**Sus scrofa LONP1 – Lon protease homolog, mitochondrial**

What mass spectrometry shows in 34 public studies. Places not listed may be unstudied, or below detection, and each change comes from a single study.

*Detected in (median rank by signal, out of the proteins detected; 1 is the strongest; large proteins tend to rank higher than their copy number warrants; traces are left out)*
* anterior pituitary cells [#56 of 6400 (1 study)]
* left ventricle [#180 of 5000 (1 study)]
* left atrium [#190 of 5200 (1 study)]
* right atrium [#200 of 5200 (1 study)]
* right ventricle [#200 of 5000 (1 study)]
* oocytes [#130 of 1700 (1 study)]
* kidney [#240 of 3300 (1 study)]
* granulosa cells [#250 of 3700 (2 studies, 94 to 410)]
* heart [#170 of 1400 (1 study)]
* IPEC-J2 cells (Sus scrofa with Salmonella enterica) [#230 of 2100 (1 study)]
* IPEC-J2 cells [#230 of 2000 (1 study)]
* sperm [#250 of 1500 (2 studies, 110 to 400)]
* endometrium [#490 of 5100 (1 study)]
* cerebral cortex [#480 of 4600 (1 study)]
* heart left ventricle [#370 of 2400 (2 studies, 330 to 410)]
* pancreatic ductal organoids [#770 of 8300 (1 study)]
* sperm [#370 of 1700 (1 study)]
* stomach fundus [#480 of 2400 (1 study)]
* caudate nucleus [#800 of 5100 (1 study)]
* liver [#710 of 3700 (2 studies, 510 to 910)]
* pancreas [#1100 of 6500 (2 studies, 850 to 1200)]
* heart [#640 of 2400 (1 study)]
* longissimus dorsi muscle [#950 of 5100 (1 study)]
* duodenum [#820 of 3500 (1 study)]
* ileum [#820 of 3300 (1 study)]
* stomach pylorus [#790 of 3000 (1 study)]
* lung upper lobe [#870 of 2900 (1 study)]
* proximal colon [#950 of 3500 (1 study)]
* lung lower lobe [#930 of 3200 (1 study)]
* jejunum [#980 of 3500 (1 study)]
* peripheral blood mononuclear cells [#890 of 2800 (1 study)]
* vocal fold [#670 of 1600 (1 study)]
* skeletal muscle [#990 of 3000 (1 study)]
* distal colon [#1000 of 3200 (1 study)]
* cecum [#1100 of 3500 (1 study)]
* lung [#1200 of 4200 (2 studies, 1100 to 1400)]
* pituitary gland [#1500 of 6400 (1 study)]
* glomerulus [#760 of 1400 (1 study)]
* jejunum [#800 of 1300 (1 study)]
* jejunum (Sus scrofa domesticus with Porcine epidemic diarrhea virus) [#800 of 1300 (1 study)]
* breast [#1100 of 2200 (1 study)]
* artery [#1100 of 2100 (1 study)]
* airway leukocytes [#1300 of 2400 (1 study)]
* lung [#1900 of 4600 (1 study)]

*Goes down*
* Duchenne muscular dystrophy model (DMD exon 52 deletion) vs wild type, in skeletal muscle (tibialis cranialis) of 3.5-month-old pigs: 1.6× (n=3)